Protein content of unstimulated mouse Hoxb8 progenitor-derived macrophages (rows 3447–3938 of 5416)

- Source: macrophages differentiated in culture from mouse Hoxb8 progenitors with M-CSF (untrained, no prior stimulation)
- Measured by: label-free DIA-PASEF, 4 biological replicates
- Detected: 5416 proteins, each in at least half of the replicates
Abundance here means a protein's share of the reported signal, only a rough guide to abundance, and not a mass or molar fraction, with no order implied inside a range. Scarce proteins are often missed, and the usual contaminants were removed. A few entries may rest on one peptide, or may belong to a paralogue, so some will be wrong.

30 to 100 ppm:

| gene name | name |
| --- | --- |
| Agpat3 | 1-acyl-sn-glycerol-3-phosphate acyltransferase gamma |
| Aif1 | Allograft inflammatory factor 1 |
| Atg16l1 | Autophagy-related protein 16-1 |
| Borcs6 | BLOC-1-related complex subunit 6 |
| Cyfip2 | Cytoplasmic FMR1-interacting protein 2 |
| Dis3 | Exosome complex exonuclease RRP44 |
| Elmod1 | ELMO domain-containing protein 1 |
| Exosc5 | Exosome complex component RRP46 |
| Gstm2 | Glutathione S-transferase Mu 2 |
| Kri1 | Protein KRI1 homolog |
| Lmbrd2 | G-protein coupled receptor-associated protein LMBRD2 |
| Med22 | Mediator of RNA polymerase II transcription subunit 22 |
| Mrps21 | Small ribosomal subunit protein bS21m |
| Nubp2 | Cytosolic Fe-S cluster assembly factor NUBP2 |
| Otud6b | Deubiquitinase OTUD6B |
| Poglut1 | Protein O-glucosyltransferase 1 |
| Psd4 | PH and SEC7 domain-containing protein 4 |
| Rabggtb | Geranylgeranyl transferase type-2 subunit beta |
| Tap2 | Antigen peptide transporter 2 |
| Tbc1d10b | TBC1 domain family member 10B |
| Tlr3 | Toll-like receptor 3 |
| Ubp1 | Upstream-binding protein 1 |
| Wdr11 | WD repeat-containing protein 11 |

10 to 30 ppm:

| gene | description |
| --- | --- |
| 5031439G07Rik |  |
| Abhd17b | Alpha/beta hydrolase domain-containing protein 17B |
| Acad12 |  |
| Adar | Double-stranded RNA-specific adenosine deaminase |
| Add3 | Gamma-adducin |
| Adss1 | Adenylosuccinate synthetase isozyme 1 |
| Ahcyl2 | Putative adenosylhomocysteinase 3 |
| Aida | Axin interactor, dorsalization-associated protein |
| Ak1 | Adenylate kinase isoenzyme 1 |
| Akap13 | A-kinase anchor protein 13 |
| Alas1 | 5-aminolevulinate synthase, non-specific, mitochondrial |
| Alkbh5 | RNA demethylase ALKBH5 |
| Angel2 | Protein angel homolog 2 |
| Ankrd17 | Ankyrin repeat domain-containing protein 17 |
| Ankzf1 | tRNA endonuclease ANKZF1 |
| Arfgef1 | Brefeldin A-inhibited guanine nucleotide-exchange protein 1 |
| Arhgap31 | Rho GTPase-activating protein 31 |
| Arhgef11 |  |
| Arsg | Arylsulfatase G |
| Atad2 | ATPase family AAA domain-containing protein 2 |
| Atad2b |  |
| Atf7ip | Activating transcription factor 7-interacting protein 1 |
| Atg12 | Ubiquitin-like protein ATG12 |
| Atp2c1 | Calcium-transporting ATPase type 2C member 1 |
| Atxn2 | Ataxin-2 |
| Atxn7l3b | Ataxin-7-like protein 3B |
| B3GNT2 | N-acetyllactosaminide beta-1,3-N-acetylglucosaminyltransferase 2 |
| B4galt1 | Beta-1,4-galactosyltransferase 1 |
| Babam1 | BRISC and BRCA1-A complex member 1 |
| Baz1a | Bromodomain adjacent to zinc finger domain protein 1A |
| Bccip | BRCA2 and CDKN1A-interacting protein |
| Bckdha | 2-oxoisovalerate dehydrogenase subunit alpha, mitochondrial |
| Bckdhb | 2-oxoisovalerate dehydrogenase subunit beta, mitochondrial |
| Becn1 | Beclin-1 |
| Bloc1s2 | Biogenesis of lysosome-related organelles complex 1 subunit 2 |
| Bod1l | Biorientation of chromosomes in cell division protein 1-like 1 |
| Bop1 | Ribosome biogenesis protein BOP1 |
| Borcs7 | BLOC-1-related complex subunit 7 |
| Bpnt2 | Golgi-resident adenosine 3',5'-bisphosphate 3'-phosphatase |
| Bptf |  |
| Brap | BRCA1-associated protein |
| Brd1 | Bromodomain-containing protein 1 |
| Brd3 | Bromodomain-containing protein 3 |
| Bzw2 |  |
| Caap1 | Caspase activity and apoptosis inhibitor 1 |
| Cacul1 | CDK2-associated and cullin domain-containing protein 1 |
| Cad | Multifunctional protein CAD |
| Camsap1 | Calmodulin-regulated spectrin-associated protein 1 |
| Cblb | E3 ubiquitin-protein ligase CBL-B |
| Ccdc124 | Coiled-coil domain-containing protein 124 |
| Ccdc134 | Coiled-coil domain-containing protein 134 |
| Ccdc51 | Mitochondrial potassium channel |
| Ccdc88b | Coiled-coil domain-containing protein 88B |
| Ccm2 | Cerebral cavernous malformations protein 2 homolog |
| Ccz1 | Vacuolar fusion protein CCZ1 homolog |
| Cd200r4 | Cell surface glycoprotein CD200 receptor 4 |
| Cd300a | CMRF35-like molecule 8 |
| Cdc16 | Cell division cycle protein 16 homolog |
| Cdc42ep4 | Cdc42 effector protein 4 |
| Cdca8 | Borealin |
| Cdk13 | Cyclin-dependent kinase 13 |
| Cfap20 | Cilia- and flagella-associated protein 20 |
| Cgnl1 | Cingulin-like protein 1 |
| Chaf1b | Chromatin assembly factor 1 subunit B |
| Chchd6 | MICOS complex subunit Mic25 |
| Chmp7 | Charged multivesicular body protein 7 |
| Clasp2 | CLIP-associating protein 2 |
| Cnot1 | CCR4-NOT transcription complex subunit 1 |
| Coa5 | Cytochrome c oxidase assembly factor 5 |
| Cog1 | Conserved oligomeric Golgi complex subunit 1 |
| Cog2 | Conserved oligomeric Golgi complex subunit 2 |
| Cog6 | Conserved oligomeric Golgi complex subunit 6 |
| Commd5 | COMM domain-containing protein 5 |
| Cops7a | COP9 signalosome complex subunit 7a |
| Cops7b | COP9 signalosome complex subunit 7b |
| Coq5 | 2-methoxy-6-polyprenyl-1,4-benzoquinol methylase, mitochondrial |
| Coq8b | Atypical kinase COQ8B, mitochondrial |
| Cradd | Death domain-containing protein CRADD |
| Cript | Cysteine-rich PDZ-binding protein |
| Crot | Peroxisomal carnitine O-octanoyltransferase |
| Crybg1 |  |
| Csnk1a1 | Casein kinase I isoform alpha |
| Cstf2t | Cleavage stimulation factor subunit 2 tau variant |
| D6Wsu163e | DNA segment, Chr 6, Wayne State University 163, expressed |
| Daxx | Death domain-associated protein 6 |
| Dcaf13 | DDB1- and CUL4-associated factor 13 |
| Ddx20 | Probable ATP-dependent RNA helicase DDX20 |
| Dgcr8 | Microprocessor complex subunit DGCR8 |
| Dgkz | Diacylglycerol kinase zeta |
| Dhx38 |  |
| Dimt1 | Dimethyladenosine transferase |
| Dip2c |  |
| Dlg1 | Disks large homolog 1 |
| Dmap1 | DNA methyltransferase 1-associated protein 1 |
| Dnajb14 | DnaJ homolog subfamily B member 14 |
| Dnajb4 | DnaJ homolog subfamily B member 4 |
| Dnajc1 | DnaJ homolog subfamily C member 1 |
| Dnajc5 | DnaJ homolog subfamily C member 5 |
| Dok3 | Docking protein 3 |
| Dtnbp1 | Dysbindin |
| Dus3l | tRNA-dihydrouridine(47) synthase [NAD(P)(+)]-like |
| Dut | Deoxyuridine 5'-triphosphate nucleotidohydrolase |
| Edc3 | Enhancer of mRNA-decapping protein 3 |
| Eed | Polycomb protein EED |
| Eef1a2 | Elongation factor 1-alpha 2 |
| Eef1akmt1 | EEF1A lysine methyltransferase 1 |
| Efcab15 |  |
| Efl1 | Elongation factor-like GTPase 1 |
| Ehbp1l1 | EH domain-binding protein 1-like protein 1 |
| Ehmt1 | Histone-lysine N-methyltransferase EHMT1 |
| Ei24 | Etoposide-induced protein 2.4 |
| Eif1ad | Probable RNA-binding protein EIF1AD |
| Eif2b1 | Translation initiation factor eIF2B subunit alpha |
| Eif2b2 | Translation initiation factor eIF2B subunit beta |
| Eif2d | Eukaryotic translation initiation factor 2D |
| Eif4a3 | Eukaryotic initiation factor 4A-III |
| Ell | RNA polymerase II elongation factor ELL |
| Elp1 | Elongator complex protein 1 |
| Endod1 | Endonuclease domain-containing 1 protein |
| Ergic3 | Endoplasmic reticulum-Golgi intermediate compartment protein 3 |
| Eri1 | 3'-5' exoribonuclease 1 |
| Etfrf1 | Electron transfer flavoprotein regulatory factor 1 |
| Exoc6b | Exocyst complex component 6B |
| Exosc2 | Exosome complex component RRP4 |
| F7 | Coagulation factor VII |
| Fam20b | Glycosaminoglycan xylosylkinase |
| Fam76b | Protein FAM76B |
| Fancd2 | Fanconi anemia group D2 protein homolog |
| Fdx2 | Ferredoxin-2, mitochondrial |
| Fgd3 | FYVE, RhoGEF and PH domain-containing protein 3 |
| Fgfr1op2 | FGFR1 oncogene partner 2 homolog |
| Fli1 | Friend leukemia integration 1 transcription factor |
| Flnb | Filamin-B |
| Frmd8 | FERM domain-containing protein 8 |
| Frrs1 |  |
| Fto | Alpha-ketoglutarate-dependent dioxygenase FTO |
| Gadd45gip1 | Large ribosomal subunit protein mL64 |
| Gale | UDP-glucose 4-epimerase |
| Gbp2 | Guanylate-binding protein 2 |
| Gcc1 | GRIP and coiled-coil domain-containing protein 1 |
| Gfer | FAD-linked sulfhydryl oxidase ALR |
| Gga3 | ADP-ribosylation factor-binding protein GGA3 |
| Ghitm | Growth hormone-inducible transmembrane protein |
| Gid8 | Glucose-induced degradation protein 8 homolog |
| Gins2 | DNA replication complex GINS protein PSF2 |
| Git1 | ARF GTPase-activating protein GIT1 |
| Gle1 | mRNA export factor GLE1 |
| Glmn | Glomulin |
| Gnl1 | Guanine nucleotide-binding protein-like 1 |
| Gnl3l | Guanine nucleotide-binding protein-like 3-like protein |
| Gopc | Golgi-associated PDZ and coiled-coil motif-containing protein |
| Gpalpp1 | GPALPP motifs-containing protein 1 |
| Gpr107 | Protein GPR107 |
| Grwd1 | Glutamate-rich WD repeat-containing protein 1 |
| Gstz1 | Maleylacetoacetate isomerase |
| Gtf2a1 | Transcription initiation factor IIA subunit 1 |
| Gtf2b | Transcription initiation factor IIB |
| Gtf2f1 | General transcription factor IIF subunit 1 |
| Gtf2h2 | General transcription factor IIH subunit 2 |
| Gtf3c1 | General transcription factor 3C polypeptide 1 |
| Hacd3 | Very-long-chain (3R)-3-hydroxyacyl-CoA dehydratase 3 |
| Hacl1 | 2-hydroxyacyl-CoA lyase 1 |
| Hdac6 | Protein deacetylase HDAC6 |
| Hebp1 | Heme-binding protein 1 |
| Herpud2 | Homocysteine-responsive endoplasmic reticulum-resident ubiquitin-like domain member 2 protein |
| Hmgcr | 3-hydroxy-3-methylglutaryl-coenzyme A reductase |
| Homer3 | Homer protein homolog 3 |
| Hpf1 | Histone PARylation factor 1 |
| Hsd17b8 | (3R)-3-hydroxyacyl-CoA dehydrogenase |
| Hsdl1 | Inactive hydroxysteroid dehydrogenase-like protein 1 |
| Ifi47 |  |
| Ifrd1 | Interferon-related developmental regulator 1 |
| Igf2 | Insulin-like growth factor 2 |
| Igf2bp2 | Insulin-like growth factor 2 mRNA-binding protein 2 |
| Igfbp6 | Insulin-like growth factor-binding protein 6 |
| Ilkap | Integrin-linked kinase-associated serine/threonine phosphatase 2C |
| Inf2 | Inverted formin-2 |
| Inpp1 | Inositol polyphosphate 1-phosphatase |
| Inpp4a | Inositol polyphosphate-4-phosphatase type I A |
| Ints1 | Integrator complex subunit 1 |
| Ints12 | Integrator complex subunit 12 |
| Ints9 | Integrator complex subunit 9 |
| Irak3 | Interleukin-1 receptor-associated kinase 3 |
| Irf5 | Interferon regulatory factor 5 |
| Isca2 | Iron-sulfur cluster assembly 2 homolog, mitochondrial |
| Itgax | Integrin alpha-X |
| Itm2c | Integral membrane protein 2C |
| Itprid2 | Protein ITPRID2 |
| Kazn | Kazrin |
| Kif23 | Kinesin-like protein KIF23 |
| Klc4 | Kinesin light chain 4 |
| Kpna1 | Importin subunit alpha-5 |
| Lamtor4 | Ragulator complex protein LAMTOR4 |
| Lancl2 | LanC-like protein 2 |
| Larp7 | La-related protein 7 |
| Lclat1 | Lysocardiolipin acyltransferase 1 |
| Ldah | Lipid droplet-associated hydrolase |
| Ldlr | Low-density lipoprotein receptor |
| Lgals8 | Galectin-8 |
| Lig1 | DNA ligase 1 |
| Lig3 | DNA ligase 3 |
| Lonp2 | Lon protease homolog 2, peroxisomal |
| Lpcat2 | Lysophosphatidylcholine acyltransferase 2 |
| Lrch1 | Leucine-rich repeat and calponin homology domain-containing protein 1 |
| Lrp12 | Low-density lipoprotein receptor-related protein 12 |
| Lrrc40 | Leucine-rich repeat-containing protein 40 |
| Lrrc8d | Volume-regulated anion channel subunit LRRC8D |
| Lrsam1 | E3 ubiquitin-protein ligase LRSAM1 |
| Lsm6 | U6 snRNA-associated Sm-like protein LSm6 |
| Luc7l3 | Luc7-like protein 3 |
| Lyz1 | Lysozyme C-1 |
| Macrod1 | ADP-ribose glycohydrolase MACROD1 |
| Magi1 | Membrane-associated guanylate kinase, WW and PDZ domain-containing protein 1 |
| Maip1 | m-AAA protease-interacting protein 1, mitochondrial |
| Maoa | Amine oxidase [flavin-containing] A |
| Map2k2 | Dual specificity mitogen-activated protein kinase kinase 2 |
| Mark2 | Serine/threonine-protein kinase MARK2 |
| Max | Protein max |
| Mbp | Myelin basic protein |
| Med10 | Mediator of RNA polymerase II transcription subunit 10 |
| Med12l | Mediator of RNA polymerase II transcription subunit 12-like protein |
| Med17 | Mediator of RNA polymerase II transcription subunit 17 |
| Med29 | Mediator of RNA polymerase II transcription subunit 29 |
| Mgat2 | Alpha-1,6-mannosyl-glycoprotein 2-beta-N-acetylglucosaminyltransferase |
| Mien1 | Migration and invasion enhancer 1 |
| Mink1 | Misshapen-like kinase 1 |
| Mkrn1 | E3 ubiquitin-protein ligase makorin-1 |
| Mmab | Corrinoid adenosyltransferase MMAB |
| Mms19 | MMS19 nucleotide excision repair protein homolog |
| Mndal | Myeloid cell nuclear differentiation antigen-like protein |
| Morc3 | MORC family CW-type zinc finger protein 3 |
| Morf4l2 | Mortality factor 4-like protein 2 |
| Mov10 | Putative helicase MOV-10 |
| Mrpl10 | Large ribosomal subunit protein uL10m |
| Mrpl21 | Large ribosomal subunit protein bL21m |
| Mrpl23 | Large ribosomal subunit protein uL23m |
| Mrpl30 | Large ribosomal subunit protein uL30m |
| Mrpl44 | Large ribosomal subunit protein mL44 |
| Mrpl48 | Large ribosomal subunit protein mL48 |
| Mrpl52 | Large ribosomal subunit protein mL52 |
| Mrps10 | Small ribosomal subunit protein uS10m |
| Mrps34 | Small ribosomal subunit protein mS34 |
| Mrtfa | Myocardin-related transcription factor A |
| Mtmr1 | Phosphatidylinositol-3-phosphate phosphatase MTMR1 |
| Mtres1 | Mitochondrial transcription rescue factor 1 |
| Mvk | Mevalonate kinase |
| Myo7a | Unconventional myosin-VIIa |
| Naa30 | N-alpha-acetyltransferase 30 |
| Naa35 | N-alpha-acetyltransferase 35, NatC auxiliary subunit |
| Nagpa | N-acetylglucosamine-1-phosphodiester alpha-N-acetylglucosaminidase |
| Naip2 | Baculoviral IAP repeat-containing protein 1b |
| Napsa | Napsin-A |
| Ncapd2 | Condensin complex subunit 1 |
| Ncdn | Neurochondrin |
| Nck2 | Cytoplasmic protein NCK2 |
| Ncln | BOS complex subunit NCLN |
| Ncoa3 | Nuclear receptor coactivator 3 |
| Ndufb1 | NADH dehydrogenase [ubiquinone] 1 beta subcomplex subunit 1 |
| Nek1 | Serine/threonine-protein kinase Nek1 |
| Nelfe | Negative elongation factor E |
| Neu1 | Sialidase-1 |
| Nfx1 | Transcriptional repressor NF-X1 |
| Nfyb | Nuclear transcription factor Y subunit beta |
| Ngly1 | Peptide-N(4)-(N-acetyl-beta-glucosaminyl)asparagine amidase |
| Nhlrc2 | NHL repeat-containing protein 2 |
| Nkap | NF-kappa-B-activating protein |
| Nmi | N-myc-interactor |
| Nmnat3 | Nicotinamide/nicotinic acid mononucleotide adenylyltransferase 3 |
| Nol7 | U3 small nucleolar RNA-associated protein NOL7 |
| Nrbf2 | Nuclear receptor-binding factor 2 |
| Nsrp1 | Nuclear speckle splicing regulatory protein 1 |
| Ntpcr | Cancer-related nucleoside-triphosphatase homolog |
| Nudt16 | U8 snoRNA-decapping enzyme |
| Nup43 | Nucleoporin Nup43 |
| Nvl | Nuclear valosin-containing protein-like |
| Optn | Optineurin |
| Ostm1 | Osteopetrosis-associated transmembrane protein 1 |
| Otud4 | OTU domain-containing protein 4 |
| Otulin | Ubiquitin thioesterase otulin |
| Otulinl | Inactive ubiquitin thioesterase OTULINL |
| Pacs2 | Phosphofurin acidic cluster sorting protein 2 |
| Pafah1b3 | Platelet-activating factor acetylhydrolase IB subunit alpha1 |
| Pak1 | Serine/threonine-protein kinase PAK 1 |
| Pard3 | Partitioning defective 3 homolog |
| Parp9 | Protein mono-ADP-ribosyltransferase PARP9 |
| Pcf11 | Pre-mRNA cleavage complex 2 protein Pcf11 |
| Pclaf | PCNA-associated factor |
| Pde12 | 2',5'-phosphodiesterase 12 |
| Pdia5 | Protein disulfide-isomerase A5 |
| Pdlim2 | PDZ and LIM domain protein 2 |
| Pdpr | Pyruvate dehydrogenase phosphatase regulatory subunit, mitochondrial |
| Phax | Phosphorylated adapter RNA export protein |
| Phf10 | PHD finger protein 10 |
| Piezo1 | Piezo-type mechanosensitive ion channel component 1 |
| Pigk | GPI-anchor transamidase |
| Pik3cd | Phosphatidylinositol 4,5-bisphosphate 3-kinase catalytic subunit delta isoform |
| Pik3r5 | Phosphoinositide 3-kinase regulatory subunit 5 |
| Pir | Pirin |
| Plcb3 | 1-phosphatidylinositol 4,5-bisphosphate phosphodiesterase beta-3 |
| Plekhm1 | Pleckstrin homology domain-containing family M member 1 |
| Poglut2 | Protein O-glucosyltransferase 2 |
| Pold3 | DNA polymerase delta subunit 3 |
| Polr1a | DNA-directed RNA polymerase I subunit RPA1 |
| Polr1c | DNA-directed RNA polymerases I and III subunit RPAC1 |
| Polr1d | DNA-directed RNA polymerases I and III subunit RPAC2 |
| Pomp | Proteasome maturation protein |
| Pop4 | Ribonuclease P protein subunit p29 |
| Ppif | Peptidyl-prolyl cis-trans isomerase F, mitochondrial |
| Ppil1 | Peptidyl-prolyl cis-trans isomerase-like 1 |
| Ppil2 | RING-type E3 ubiquitin-protein ligase PPIL2 |
| Ppox | Protoporphyrinogen oxidase |
| Ppp1r14b | Protein phosphatase 1 regulatory subunit 14B |
| Ppwd1 | Peptidylprolyl isomerase domain and WD repeat-containing protein 1 |
| Prkch | Protein kinase C eta type |
| Prpsap1 | Phosphoribosyl pyrophosphate synthase-associated protein 1 |
| Prrc2a | Protein PRRC2A |
| Psmg1 | Proteasome assembly chaperone 1 |
| Pten | Phosphatidylinositol 3,4,5-trisphosphate 3-phosphatase and dual-specificity protein phosphatase PTEN |
| Pter | N-acetyltaurine hydrolase |
| Ptpmt1 | Phosphatidylglycerophosphatase and protein-tyrosine phosphatase 1 |
| Pum2 | Pumilio homolog 2 |
| Pyhin1 | Pyrin and HIN domain-containing protein 1 |
| Qrich1 | Transcriptional regulator QRICH1 |
| Rab22a | Ras-related protein Rab-22A |
| Rab3d | Ras-related protein Rab-3D |
| Rassf8 | Ras association domain-containing protein 8 |
| Rbbp6 | E3 ubiquitin-protein ligase RBBP6 |
| Rbm10 |  |
| Rbm7 | RNA-binding protein 7 |
| Rdh14 | Retinol dehydrogenase 14 |
| Reep4 | Receptor expression-enhancing protein 4 |
| Reps1 | RalBP1-associated Eps domain-containing protein 1 |
| Rfc5 | Replication factor C subunit 5 |
| Rfk | Riboflavin kinase |
| Rgs18 | Regulator of G-protein signaling 18 |
| Rhof | Rho-related GTP-binding protein RhoF |
| Ripk4 | Receptor-interacting serine/threonine-protein kinase 4 |
| Rit1 | GTP-binding protein Rit1 |
| Rmnd5a | E3 ubiquitin-protein ligase RMND5A |
| Rnf14 | E3 ubiquitin-protein ligase RNF14 |
| Rpp30 | Ribonuclease P protein subunit p30 |
| Rpp38 | Ribonuclease P protein subunit p38 |
| Rsad2 | S-adenosylmethionine-dependent nucleotide dehydratase RSAD2 |
| Rtf1 | RNA polymerase-associated protein RTF1 homolog |
| Samd9l | Sterile alpha motif domain-containing protein 9-like |
| Sbf1 | Myotubularin-related protein 5 |
| Scaf4 | SR-related and CTD-associated factor 4 |
| Scaf8 | SR-related and CTD-associated factor 8 |
| Scfd2 | Sec1 family domain-containing protein 2 |
| Sec24a | Protein transport protein Sec24A |
| Sec24b |  |
| Serpinb9 |  |
| Setd1a | Histone-lysine N-methyltransferase SETD1A |
| Setd2 | Histone-lysine N-methyltransferase SETD2 |
| Setd7 | Histone-lysine N-methyltransferase SETD7 |
| Sfr1 | Swi5-dependent recombination DNA repair protein 1 homolog |
| Sfswap | Splicing factor, suppressor of white-apricot homolog |
| Sh3bgrl2 | SH3 domain-binding glutamic acid-rich-like protein 2 |
| Sh3bp1 | SH3 domain-binding protein 1 |
| Sike1 | Suppressor of IKBKE 1 |
| Sil1 | Nucleotide exchange factor SIL1 |
| Slc12a4 | Solute carrier family 12 member 4 |
| Slc1a5 | Neutral amino acid transporter B(0) |
| Slc38a10 | Solute carrier family 38 member 10 |
| Slc40a1 | Ferroportin |
| Slc41a3 | Solute carrier family 41 member 3 |
| Slc44a1 | Choline transporter-like protein 1 |
| Slc4a7 | Sodium bicarbonate cotransporter 3 |
| Smarcc1 | SWI/SNF complex subunit SMARCC1 |
| Smg8 | Nonsense-mediated mRNA decay factor SMG8 |
| Smyd5 | Protein-lysine N-trimethyltransferase SMYD5 |
| Sntb2 | Beta-2-syntrophin |
| Snx16 | Sorting nexin-16 |
| Sp1 | Transcription factor Sp1 |
| Spast | Spastin |
| Speg | Striated muscle-specific serine/threonine-protein kinase |
| Spg7 | Mitochondrial inner membrane m-AAA protease component paraplegin |
| Sqle | Squalene monooxygenase |
| Ssh3 | Protein phosphatase Slingshot homolog 3 |
| Stag2 | Cohesin subunit SA-2 |
| Stambpl1 | AMSH-like protease |
| Stard3 | StAR-related lipid transfer protein 3 |
| Stard5 | StAR-related lipid transfer protein 5 |
| Strip1 | Striatin-interacting protein 1 |
| Suds3 | Sin3 histone deacetylase corepressor complex component SDS3 |
| Suz12 | Polycomb protein Suz12 |
| Syf2 | Pre-mRNA-splicing factor SYF2 |
| Tamm41 | Phosphatidate cytidylyltransferase, mitochondrial |
| Tango2 | Transport and Golgi organization 2 homolog |
| Taok1 | Serine/threonine-protein kinase TAO1 |
| Tax1bp3 | Tax1-binding protein 3 |
| Tbc1d1 | TBC1 domain family member 1 |
| Tbc1d2b | TBC1 domain family member 2B |
| Tbcel | Tubulin-specific chaperone cofactor E-like protein |
| Tbck | TBC domain-containing protein kinase-like protein |
| Tep1 | Telomerase protein component 1 |
| Tex10 | Testis-expressed protein 10 |
| Tex2 | Testis-expressed protein 2 |
| Tfam | Transcription factor A, mitochondrial |
| Tfip11 | Tuftelin-interacting protein 11 |
| Tgfbi | Transforming growth factor-beta-induced protein ig-h3 |
| Thumpd3 | tRNA (guanine(6)-N(2))-methyltransferase THUMP3 |
| Tifa | TRAF-interacting protein with FHA domain-containing protein A |
| Tle5 | TLE family member 5 |
| Tmed8 | Protein TMED8 |
| Tmem11 | Transmembrane protein 11, mitochondrial |
| Tmem115 | Transmembrane protein 115 |
| Tmem154 | Transmembrane protein 154 |
| Tmem209 | Transmembrane protein 209 |
| Tmem68 | DGAT1/2-independent enzyme synthesizing storage lipids |
| Tmppe |  |
| Tnip3 |  |
| Tnpo3 | Transportin-3 |
| Tox4 | TOX high mobility group box family member 4 |
| Tpk1 | Thiamine pyrophosphokinase 1 |
| Tpmt | Thiopurine S-methyltransferase |
| Tpx2 | Targeting protein for Xklp2 |
| Traf3ip3 | TRAF3-interacting JNK-activating modulator |
| Trafd1 | TRAF-type zinc finger domain-containing protein 1 |
| Trappc13 | Trafficking protein particle complex subunit 13 |
| Trappc6b | Trafficking protein particle complex subunit 6B |
| Trim3 | Tripartite motif-containing protein 3 |
| Trim32 | E3 ubiquitin-protein ligase TRIM32 |
| Trim33 | E3 ubiquitin-protein ligase TRIM33 |
| Trmt1l | tRNA (guanine(27)-N(2))-dimethyltransferase |
| Trmt5 | tRNA (guanine(37)-N(1))-methyltransferase |
| Trmt6 | tRNA (adenine(58)-N(1))-methyltransferase non-catalytic subunit TRM6 |
| Trmu | Mitochondrial tRNA-specific 2-thiouridylase 1 |
| Trrap | Transformation/transcription domain-associated protein |
| Tsn | Translin |
| Tsr1 | Pre-rRNA-processing protein TSR1 homolog |
| Ttc7b | Tetratricopeptide repeat protein 7B |
| Ttll12 | Tubulin--tyrosine ligase-like protein 12 |
| Tubb2b | Tubulin beta-2B chain |
| Txnl4a | Thioredoxin-like protein 4A |
| Ube2l6 | Ubiquitin/ISG15-conjugating enzyme E2 L6 |
| Ube2r2 | Ubiquitin-conjugating enzyme E2 R2 |
| Ube4a | Ubiquitin conjugation factor E4 A |
| Ubfd1 | Ubiquitin domain-containing protein UBFD1 |
| Ubqln4 | Ubiquilin-4 |
| Ubr1 | E3 ubiquitin-protein ligase UBR1 |
| Ubxn6 | UBX domain-containing protein 6 |
| Uhrf1bp1l |  |
| Unc119 | Protein unc-119 homolog A |
| Uqcc2 | Ubiquinol-cytochrome c reductase complex assembly factor 2 |
| Usp24 | Ubiquitin carboxyl-terminal hydrolase 24 |
| Usp25 | Ubiquitin carboxyl-terminal hydrolase 25 |
| Utp15 | U3 small nucleolar RNA-associated protein 15 homolog |
| Utp4 | U3 small nucleolar RNA-associated protein 4 homolog |
| Vkorc1l1 | Vitamin K epoxide reductase complex subunit 1-like protein 1 |
| Vps13d |  |
| Vps25 | Vacuolar protein-sorting-associated protein 25 |
| Vps26b | Vacuolar protein sorting-associated protein 26B |
| Vps37a | Vacuolar protein sorting-associated protein 37A |
| Vps53 | Vacuolar protein sorting-associated protein 53 homolog |
| Wdfy2 | WD repeat and FYVE domain-containing protein 2 |
| Wdr48 | WD repeat-containing protein 48 |
| Wipi2 | WD repeat domain phosphoinositide-interacting protein 2 |
| Wiz | Protein Wiz |
| Xrcc6 | X-ray repair cross-complementing protein 6 |
| Zc3h4 | Zinc finger CCCH domain-containing protein 4 |
| Zdhhc3 | Palmitoyltransferase ZDHHC3 |
| Zfhx4 | Zinc finger homeobox protein 4 |
| Zfp735 |  |
| Zfyve1 | Zinc finger FYVE domain-containing protein 1 |
| Zfyve16 | Zinc finger FYVE domain-containing protein 16 |
| Znf622 | Cytoplasmic 60S subunit biogenesis factor ZNF622 |
| Zswim8 | Zinc finger SWIM domain-containing protein 8 |
| Zw10 | Centromere/kinetochore protein zw10 homolog |